**Eif1b Eukaryotic translation initiation factor 1b, Mus musculus [Q9CXU9]**

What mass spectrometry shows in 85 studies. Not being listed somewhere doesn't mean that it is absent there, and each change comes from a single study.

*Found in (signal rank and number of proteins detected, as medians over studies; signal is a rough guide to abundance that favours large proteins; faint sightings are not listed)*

  round spermatids [#480 of 6100 (2 studies, 370 to 600)]
  embryonic cerebral cortex [#520 of 6200 (2 studies, 280 to 750)]
  IMG microglial cells [#700 of 8100 (1 study)]
  thymus [#740 of 7900 (2 studies, 650 to 840)]
  somatosensory cortex [#130 of 250 (1 study)]
  BV-2 cells [#760 of 6100 (2 studies, 570 to 950)]
  spermatocytes [#850 of 7000 (1 study)]
  mini-oocytes [#900 of 6000 (1 study)]
  neuroblastoma tumor [#1100 of 8200 (2 studies, 580 to 1500)]
  preCFU-E bone marrow progenitors [#780 of 4400 (1 study)]
  testis [#1100 of 8400 (3 studies, 500 to 3900)]
  spermatogonia [#1100 of 7300 (1 study)]
  cortical GFP-negative cells [#710 of 3200 (1 study)]
  spinal cord stem cell cultures [#1200 of 7700 (1 study)]
  preMegE bone marrow progenitors [#980 of 4200 (1 study)]
  blastocyst [#980 of 3100 (2 studies, 600 to 1400)]
  TtT/GF cells [#830 of 2000 (1 study)]
  glomeruli [#2000 of 9700 (1 study)]
  cerebellum [#1700 of 6300 (2 studies, 670 to 2700)]
  full-grown oocytes [#1300 of 3200 (2 studies, 1200 to 1300)]
  CD4+ T cells [#1800 of 6100 (3 studies, 1400 to 4500)]
  liver sinusoidal endothelial cells [#1900 of 6500 (1 study)]
  pancreas [#2200 of 7400 (2 studies, 860 to 3600)]
  cytotoxic T cells [#2200 of 6700 (4 studies, 1000 to 3700)]
  morula [#1100 of 1600 (1 study)]
  neocortex [#2000 of 5100 (1 study)]
  macrophages [#2200 of 5500 (2 studies, 1000 to 3300)]
  striatum [#2300 of 6100 (2 studies, 1700 to 3000)]
  MII oocytes [#2000 of 3800 (2 studies, 1300 to 2700)]
  brain [#2700 of 6600 (7 studies, 1200 to 3700)]
  Th2 cells [#2800 of 7100 (1 study)]
  hippocampus [#2600 of 5800 (10 studies, middle half 1700 to 3000)]
  olfactory bulb [#2400 of 5200 (2 studies, 1800 to 3100)]
  neural stem cells [#2800 of 6500 (2 studies, 2200 to 3300)]
  retinal progenitor cells [#2400 of 4700 (1 study)]
  forebrain [#3000 of 7600 (1 study)]
  B cells [#2100 of 3400 (1 study)]
  skeletal muscle [#2200 of 3800 (1 study)]
  cortical neurons [#3000 of 7000 (2 studies, 2900 to 3100)]
  hypothalamus [#3000 of 6700 (2 studies, 1800 to 4100)]
  colon (Mus musculus with Citrobacter rodentium) [#2500 of 4700 (1 study)]
  Th17 cells [#2000 of 3100 (1 study)]
  peripheral nerve [#2000 of 2900 (1 study)]
  nucleus accumbens [#3100 of 5400 (1 study)]
  cortical cultures [#2900 of 4200 (1 study)]
  T cells [#4500 of 7400 (1 study)]
  hippocampal neurons [#5300 of 8000 (1 study)]
  blood progenitor cells [#5700 of 8300 (1 study)]

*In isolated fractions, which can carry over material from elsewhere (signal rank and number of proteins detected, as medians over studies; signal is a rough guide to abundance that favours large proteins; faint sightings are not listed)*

  brain microvessels, microvascular fragments [#740 of 9100 (1 study)]
  cortical neuron soma, soma [#1400 of 5800 (1 study)]
  hippocampus, cytosol [#2000 of 7800 (1 study)]
  cerebral cortex, cytosol [#2200 of 8200 (1 study)]

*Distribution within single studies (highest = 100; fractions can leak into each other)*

  fractions of neural stem cells: cytosol 100, whole 60, nucleus 37

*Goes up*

  blastocysts from C57BL/6J female x PWK/PhJ male mice, cultured in vitro from 8-cell embryos vs full-grown oocytes of C57BL/6J female mice | blastocyst vs full-grown oocyte | 2.2-fold (n=2)
  oocyte-like cells (mini-oocytes) induced in culture from mouse embryonic stem cells vs fully grown oocytes collected from ovaries of mice | 4F mini-oocytes (day 21) vs in vivo fully grown oocytes | 1.5-fold (n=3)
  naive CD4+ T cells purified from spleens of mice | 24 h activation with anti-CD3/CD28 vs resting, young mice | 2.1-fold (n=3)

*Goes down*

  primary B cells from mouse lymph nodes | activated vs naive | 2-fold (n=3)
  CD19+ B cells sorted from lymph nodes of adult C57BL/6 mice | LPS and IL-4 (24 h) vs naive | 1.5-fold (n=3)
  B cells purified from lymph nodes of adult C57BL/6 mice | anti-CD40 + IL-4 (40 h) vs naive | 1.7-fold (n=3)
  B cells purified from lymph nodes of adult C57BL/6 mice | anti-IgM (40 h) vs naive | 3.5-fold (n=3)
  B cells purified from lymph nodes of adult C57BL/6 mice | anti-IgM + anti-CD40 (40 h) vs naive | 2.3-fold (n=3)
  B cells purified from lymph nodes of adult C57BL/6 mice | anti-IgM + anti-CD40 + IL-4 (40 h) vs naive | 1.8-fold (n=3)
  membrane fraction of bone marrow cells from INR leukemic mice cultured ex vivo | methyl beta-cyclodextrin (24 h) vs vehicle | 1.5-fold (n=3)
  primary CD4+ T cells from mice transduced with an empty vector | CD3/CD28 activation for 48 h vs non-stimulated, empty vector | 1.6-fold (n=4)
  EpCAM+ colonic epithelial cells sorted from distal colon of C57BL/6 mice | wild-type C. rodentium-attached cells (6 dpi) vs uninfected | 2.1-fold (n=3)
  EpCAM+ colonic epithelial cells sorted from distal colon of C57BL/6 mice | CRM12 C. rodentium-attached cells (6 dpi) vs uninfected | 1.7-fold (n=3)
  EpCAM+ colonic epithelial cells sorted from distal colon of C57BL/6 mice | C. rodentium-attached vs non-attached cells, wild-type infection at 6 dpi | 1.6-fold (n=3)
  EpCAM+ colonic epithelial cells sorted from distal colon of C57BL/6 mice | C. rodentium-attached vs non-attached cells, CRM12 infection at 6 dpi | 1.4-fold (n=3)
  in vitro activated cytotoxic T lymphocytes from mouse, maintained in IL-2 | cycloheximide vs none, during 4.5 h anti-CD3 restimulation, wild type | 2-fold (n=4)
  in vitro activated cytotoxic T lymphocytes from mouse, maintained in IL-2 | cycloheximide vs none, during 4.5 h anti-CD3 restimulation, Usp30 knockout | 2.1-fold (n=4)
  kidney of adult male C57Bl6 mice | 30% caloric restriction vs ad libitum feeding, both with vehicle | quantified only in ad libitum (n=5)
  macrophages differentiated in culture from mouse Hoxb8 progenitors with M-CSF | poly(I:C) (10 µg/ml, 24 h) vs untrained | 1.9-fold (n=4)
  oocytes isolated from mouse ovaries | postnatal day 5 vs day 2 | 1.7-fold (n=6)
  RAW264.7-Dox-Cas9 mouse macrophage cells with Cas9 induced by doxycycline | LPS vs untreated, in ROSA control knockout cells | 2.2-fold (n=3)

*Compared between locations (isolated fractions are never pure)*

  Mus musculus | GFP-positive interneurons vs GFP-negative cells, both from sham mice | quantified only in Sham GFP- (n=6)
  mouse neural stem cells | nucleus vs whole cell input | 1.5-fold lower (n=4)
  mouse neural stem cells | nucleus vs cytosol | 2.6-fold lower (n=4)

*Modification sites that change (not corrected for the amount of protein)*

  Y30 phosphorylation (Q9CXU9): mouse NMuMG mammary epithelial cells stably expressing the indicated construct | Fgfr2 lacking exon 18 overexpression vs GFP | quantified only in Fgfr2-dE18 (n=4)
  Y30 phosphorylation (Q9CXU9): mouse NMuMG mammary epithelial cells stably expressing the indicated construct | Fgfr2 lacking exon 18 vs full-length Fgfr2 | 3.2-fold higher (n=4)